Osteoclast stimulating factor 1 (OSTF1), Canis lupus

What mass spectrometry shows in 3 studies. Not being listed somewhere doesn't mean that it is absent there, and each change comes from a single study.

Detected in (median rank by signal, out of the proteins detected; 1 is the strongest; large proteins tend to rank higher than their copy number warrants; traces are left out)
- endothelial colony-forming cells	rank 620 of 7200 (1 study)

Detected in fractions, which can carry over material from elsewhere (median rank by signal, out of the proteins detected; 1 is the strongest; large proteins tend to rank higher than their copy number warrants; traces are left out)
- jejunum, mucus	rank 810 of 3500 (1 study)
- distal colon, mucus	rank 860 of 3600 (1 study)
- duodenum, mucus	rank 880 of 3300 (1 study)
- ileum, mucus	rank 860 of 3100 (1 study)
- proximal colon, mucus	rank 870 of 3200 (1 study)

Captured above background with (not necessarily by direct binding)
- Pals1-APEX2-EGFP with H2O2 (0 min) vs no-peroxide control [streptavidin pull-downs of APEX2 proximity-labelled proteins from MDCK-II cells]: quantified only in Pals1 0 min (n=3)